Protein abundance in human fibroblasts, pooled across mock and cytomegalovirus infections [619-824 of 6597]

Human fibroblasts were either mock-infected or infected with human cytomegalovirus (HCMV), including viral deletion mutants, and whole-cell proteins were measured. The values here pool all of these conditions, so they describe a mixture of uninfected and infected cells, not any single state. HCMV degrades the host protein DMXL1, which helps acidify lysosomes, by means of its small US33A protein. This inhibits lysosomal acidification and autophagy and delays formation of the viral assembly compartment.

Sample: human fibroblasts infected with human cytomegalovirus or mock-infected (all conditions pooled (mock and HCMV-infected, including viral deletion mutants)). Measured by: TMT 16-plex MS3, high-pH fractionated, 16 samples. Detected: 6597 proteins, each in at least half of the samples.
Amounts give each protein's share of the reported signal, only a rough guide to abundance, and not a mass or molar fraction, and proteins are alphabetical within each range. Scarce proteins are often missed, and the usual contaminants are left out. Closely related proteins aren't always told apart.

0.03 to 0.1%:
symbol	protein_name	organism
ABCF1	ATP-binding cassette sub-family F member 1	Homo sapiens
ACACA	Acetyl-CoA carboxylase 1	Homo sapiens
ACSL4	Long-chain-fatty-acid--CoA ligase 4	Homo sapiens
ACTR3	Actin-related protein 3	Homo sapiens
ADRM1	Proteasomal ubiquitin receptor ADRM1	Homo sapiens
ADSS2	Adenylosuccinate synthetase isozyme 2	Homo sapiens
AIFM1	Apoptosis-inducing factor 1, mitochondrial	Homo sapiens
AIMP1	Aminoacyl tRNA synthase complex-interacting multifunctional protein 1	Homo sapiens
AKR1A1	Aldo-keto reductase family 1 member A1	Homo sapiens
ALDH2	Aldehyde dehydrogenase, mitochondrial	Homo sapiens
ANXA11	Annexin A11	Homo sapiens
AP1B1	AP-1 complex subunit beta-1	Homo sapiens
AP2A2	AP-2 complex subunit alpha-2	Homo sapiens
APEX1	DNA repair nuclease/redox regulator APEX1	Homo sapiens
API5	Apoptosis inhibitor 5	Homo sapiens
ARF1	ADP-ribosylation factor 1	Homo sapiens
ARHGEF2	Rho guanine nucleotide exchange factor 2	Homo sapiens
ATAD3B	ATPase family AAA domain-containing protein 3B	Homo sapiens
ATL3	Atlastin-3	Homo sapiens
ATP5F1C	ATP synthase F(1) complex subunit gamma, mitochondrial	Homo sapiens
ATP6V1A	V-type proton ATPase catalytic subunit A	Homo sapiens
ATP6V1C1	V-type proton ATPase subunit C 1	Homo sapiens
BANF1	Barrier-to-autointegration factor	Homo sapiens
BAZ1B	Tyrosine-protein kinase BAZ1B	Homo sapiens
BIRC6	Dual E2 ubiquitin-conjugating enzyme/E3 ubiquitin-protein ligase BIRC6	Homo sapiens
BLVRB	Flavin reductase (NADPH)	Homo sapiens
CAPZA1	F-actin-capping protein subunit alpha-1	Homo sapiens
CAPZA2	F-actin-capping protein subunit alpha-2	Homo sapiens
CD44	CD44 antigen	Homo sapiens
CDC37	Hsp90 co-chaperone Cdc37	Homo sapiens
CDC5L	Cell division cycle 5-like protein	Homo sapiens
CNN2	Calponin-2	Homo sapiens
CNN3	Calponin-3	Homo sapiens
COLGALT1	Procollagen galactosyltransferase 1	Homo sapiens
COTL1	Coactosin-like protein	Homo sapiens
CSTB	Cystatin-B	Homo sapiens
CTNNA1	Catenin alpha-1	Homo sapiens
CTNND1	Catenin delta-1	Homo sapiens
CTPS1	CTP synthase 1	Homo sapiens
CTSB	Cathepsin B	Homo sapiens
CUL1	Cullin-1	Homo sapiens
CUL5	Cullin-5	Homo sapiens
DBI	Acyl-CoA-binding protein	Homo sapiens
DDOST	Dolichyl-diphosphooligosaccharide--protein glycosyltransferase 48 kDa subunit	Homo sapiens
DDX6	Probable ATP-dependent RNA helicase DDX6	Homo sapiens
DLD	Dihydrolipoyl dehydrogenase, mitochondrial	Homo sapiens
DNAJC13	DnaJ homolog subfamily C member 13	Homo sapiens
DNAJC3	DnaJ homolog subfamily C member 3	Homo sapiens
DNM2	Dynamin-2	Homo sapiens
DOCK7	Dedicator of cytokinesis protein 7	Homo sapiens
DYNC1I2	Cytoplasmic dynein 1 intermediate chain 2	Homo sapiens
ECHS1	Enoyl-CoA hydratase, mitochondrial	Homo sapiens
EHD1	EH domain-containing protein 1	Homo sapiens
EHD4	EH domain-containing protein 4	Homo sapiens
EIF3H	Eukaryotic translation initiation factor 3 subunit H	Homo sapiens
EPS15	Epidermal growth factor receptor substrate 15	Homo sapiens
EPS15L1	Epidermal growth factor receptor substrate 15-like 1	Homo sapiens
ERO1A	ERO1-like protein alpha	Homo sapiens
ETFA	Electron transfer flavoprotein subunit alpha, mitochondrial	Homo sapiens
FHL1	Four and a half LIM domains protein 1	Homo sapiens
FUBP1	Far upstream element-binding protein 1	Homo sapiens
FXR1	RNA-binding protein FXR1	Homo sapiens
GAK	Cyclin-G-associated kinase	Homo sapiens
GLO1	Lactoylglutathione lyase	Homo sapiens
GLS	Glutaminase kidney isoform, mitochondrial	Homo sapiens
GOLGA3	Golgin subfamily A member 3	Homo sapiens
GPD2	Glycerol-3-phosphate dehydrogenase, mitochondrial	Homo sapiens
GRPEL1	GrpE protein homolog 1, mitochondrial	Homo sapiens
GSR	Glutathione reductase, mitochondrial	Homo sapiens
H1-5	Histone H1.5	Homo sapiens
HARS1	Histidine--tRNA ligase, cytoplasmic	Homo sapiens
HEATR1	HEAT repeat-containing protein 1	Homo sapiens
HK2	Hexokinase-2	Homo sapiens
HNRNPAB	Heterogeneous nuclear ribonucleoprotein A/B	Homo sapiens
HSD17B10	3-hydroxyacyl-CoA dehydrogenase type-2	Homo sapiens
HSPA4L	Heat shock 70 kDa protein 4L	Homo sapiens
HSPG2	Basement membrane-specific heparan sulfate proteoglycan core protein	Homo sapiens
IDH2	Isocitrate dehydrogenase [NADP], mitochondrial	Homo sapiens
IFI16	Gamma-interferon-inducible protein 16	Homo sapiens
IGF2BP1	Insulin-like growth factor 2 mRNA-binding protein 1	Homo sapiens
IGF2BP2	Insulin-like growth factor 2 mRNA-binding protein 2	Homo sapiens
ILK	Scaffold protein ILK	Homo sapiens
IMPDH2	Inosine-5'-monophosphate dehydrogenase 2	Homo sapiens
LETM1	Mitochondrial proton/calcium exchanger protein	Homo sapiens
LGALS3	Galectin-3	Homo sapiens
LIMA1	LIM domain and actin-binding protein 1	Homo sapiens
LRRC47	Leucine-rich repeat-containing protein 47	Homo sapiens
MACROH2A1	Core histone macro-H2A.1	Homo sapiens
MCM7	DNA replication licensing factor MCM7	Homo sapiens
MTHFD2	Bifunctional methylenetetrahydrofolate dehydrogenase/cyclohydrolase, mitochondrial	Homo sapiens
MYO18A	Unconventional myosin-XVIIIa	Homo sapiens
MYO5A	Unconventional myosin-Va	Homo sapiens
NACA	Nascent polypeptide-associated complex subunit alpha, muscle-specific form	Homo sapiens
NANS	N-acetylneuraminate-9-phosphate synthase	Homo sapiens
NAP1L4	Nucleosome assembly protein 1-like 4	Homo sapiens
NAT10	RNA cytidine acetyltransferase	Homo sapiens
NDUFS1	NADH-ubiquinone oxidoreductase 75 kDa subunit, mitochondrial	Homo sapiens
NEC2	Nuclear egress protein 2	Human cytomegalovirus
NOLC1	Nucleolar and coiled-body phosphoprotein 1	Homo sapiens
NOP2	28S rRNA (cytosine(4447)-C(5))-methyltransferase	Homo sapiens
NOP58	Nucleolar protein 58	Homo sapiens
NPLOC4	Nuclear protein localization protein 4 homolog	Homo sapiens
NT5E	5'-nucleotidase	Homo sapiens
NUCB1	Nucleobindin-1	Homo sapiens
NUP205	Nuclear pore complex protein Nup205	Homo sapiens
NUP214	Nuclear pore complex protein Nup214	Homo sapiens
OAT	Ornithine aminotransferase, mitochondrial	Homo sapiens
OGT	UDP-N-acetylglucosamine--peptide N-acetylglucosaminyltransferase 110 kDa subunit	Homo sapiens
OPA1	Dynamin-like GTPase OPA1, mitochondrial	Homo sapiens
P3H1	Prolyl 3-hydroxylase 1	Homo sapiens
P4HA1	Prolyl 4-hydroxylase subunit alpha-1	Homo sapiens
PAICS	Bifunctional phosphoribosylaminoimidazole carboxylase/phosphoribosylaminoimidazole succinocarboxamide synthetase	Homo sapiens
PCMT1	Protein-L-isoaspartate(D-aspartate) O-methyltransferase	Homo sapiens
PDHB	Pyruvate dehydrogenase E1 component subunit beta, mitochondrial	Homo sapiens
PDLIM7	PDZ and LIM domain protein 7	Homo sapiens
PDS5B	Sister chromatid cohesion protein PDS5 homolog B	Homo sapiens
PDXDC1	Pyridoxal-dependent decarboxylase domain-containing protein 1	Homo sapiens
PFKL	ATP-dependent 6-phosphofructokinase, liver type	Homo sapiens
PICALM	Phosphatidylinositol-binding clathrin assembly protein	Homo sapiens
PITRM1	Presequence protease, mitochondrial	Homo sapiens
PNPT1	Polyribonucleotide nucleotidyltransferase 1, mitochondrial	Homo sapiens
POLR2A	DNA-directed RNA polymerase II subunit RPB1	Homo sapiens
PPID	Peptidyl-prolyl cis-trans isomerase D	Homo sapiens
PRDX4	Peroxiredoxin-4	Homo sapiens
PSAP	Prosaposin	Homo sapiens
PSMD8	26S proteasome non-ATPase regulatory subunit 8	Homo sapiens
RAI14	Ankycorbin	Homo sapiens
RBBP7	Histone-binding protein RBBP7	Homo sapiens
RIR1	Ribonucleoside-diphosphate reductase large subunit-like protein	Human cytomegalovirus
RNPEP	Aminopeptidase B	Homo sapiens
ROCK2	Rho-associated protein kinase 2	Homo sapiens
RPA1	Replication protein A 70 kDa DNA-binding subunit	Homo sapiens
RPL22	Large ribosomal subunit protein eL22	Homo sapiens
RPL26	Large ribosomal subunit protein uL24	Homo sapiens
RPL27	Large ribosomal subunit protein eL27	Homo sapiens
RPL27A	Large ribosomal subunit protein uL15	Homo sapiens
RPS15A	Small ribosomal subunit protein uS8	Homo sapiens
RPS24	Small ribosomal subunit protein eS24	Homo sapiens
RPS25	Small ribosomal subunit protein eS25	Homo sapiens
S100A6	Protein S100-A6	Homo sapiens
SBDS	Ribosome maturation protein SBDS	Homo sapiens
SCFD1	Sec1 family domain-containing protein 1	Homo sapiens
SEC23A	Protein transport protein Sec23A	Homo sapiens
SEC24C	Protein transport protein Sec24C	Homo sapiens
SEC24D	Protein transport protein Sec24D	Homo sapiens
SEC63	Translocation protein SEC63 homolog	Homo sapiens
SEPTIN7	Septin-7	Homo sapiens
SERPINB6	Serpin B6	Homo sapiens
SLC25A3	Solute carrier family 25 member 3	Homo sapiens
SMC4	Structural maintenance of chromosomes protein 4	Homo sapiens
SMS	Spermine synthase	Homo sapiens
SNX6	Sorting nexin-6	Homo sapiens
SNX9	Sorting nexin-9	Homo sapiens
SQOR	Sulfide:quinone oxidoreductase, mitochondrial	Homo sapiens
SRPRA	Signal recognition particle receptor subunit alpha	Homo sapiens
SRSF1	Serine/arginine-rich splicing factor 1	Homo sapiens
SSRP1	FACT complex subunit SSRP1	Homo sapiens
STK10	Serine/threonine-protein kinase 10	Homo sapiens
STMN1	Stathmin	Homo sapiens
SUGT1	Protein SGT1 homolog	Homo sapiens
SUPT6H	Transcription elongation factor SPT6	Homo sapiens
SWAP70	Switch-associated protein 70	Homo sapiens
THBS1	Thrombospondin-1	Homo sapiens
THRAP3	Thyroid hormone receptor-associated protein 3	Homo sapiens
TIMM44	Mitochondrial import inner membrane translocase subunit TIM44	Homo sapiens
TMED10	Transmembrane emp24 domain-containing protein 10	Homo sapiens
TNC	Tenascin	Homo sapiens
TNS3	Tensin-3	Homo sapiens
TRAP1	Heat shock protein 75 kDa, mitochondrial	Homo sapiens
TRM1	Tripartite terminase subunit 1	Human cytomegalovirus
TWF1	Twinfilin-1	Homo sapiens
UBAP2L	Ubiquitin-associated protein 2-like	Homo sapiens
UBE2L3	Ubiquitin-conjugating enzyme E2 L3	Homo sapiens
UFL1	E3 UFM1-protein ligase 1	Homo sapiens
UL141	Protein UL141	Human cytomegalovirus
UL32	Tegument protein pp150	Human cytomegalovirus
UL52	Packaging protein UL32 homolog	Human cytomegalovirus
UL54	DNA polymerase catalytic subunit	Human cytomegalovirus
UL94	Cytoplasmic envelopment protein 2	Human cytomegalovirus
UNC45A	Protein unc-45 homolog A	Homo sapiens
USP47	Ubiquitin carboxyl-terminal hydrolase 47	Homo sapiens
VPS4B	Vacuolar protein sorting-associated protein 4B	Homo sapiens
XPNPEP1	Xaa-Pro aminopeptidase 1	Homo sapiens
YBX1	Y-box-binding protein 1	Homo sapiens
YBX3	Y-box-binding protein 3	Homo sapiens
YWHAH	14-3-3 protein eta	Homo sapiens
ZYX	Zyxin	Homo sapiens

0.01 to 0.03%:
gene	protein
ADAR	Double-stranded RNA-specific adenosine deaminase
ARHGEF1	Rho guanine nucleotide exchange factor 1
EIF4G3	Eukaryotic translation initiation factor 4 gamma 3
GRB2	Growth factor receptor-bound protein 2
H1-3	Histone H1.3
HNRNPUL1	Heterogeneous nuclear ribonucleoprotein U-like protein 1
KHDRBS1	KH domain-containing, RNA-binding, signal transduction-associated protein 1
LUZP1	Leucine zipper protein 1
MAP2K2	Dual specificity mitogen-activated protein kinase kinase 2
PFKM	ATP-dependent 6-phosphofructokinase, muscle type
PRPF40A	Pre-mRNA-processing factor 40 homolog A
RHOC	Rho-related GTP-binding protein RhoC
SARNP	SAP domain-containing ribonucleoprotein
SEPTIN11	Septin-11
SLC25A24	Mitochondrial adenyl nucleotide antiporter SLC25A24
SLC25A5	ADP/ATP translocase 2
SON	Protein SON
TUBA4A	Tubulin alpha-4A chain
U2AF2	Splicing factor U2AF 65 kDa subunit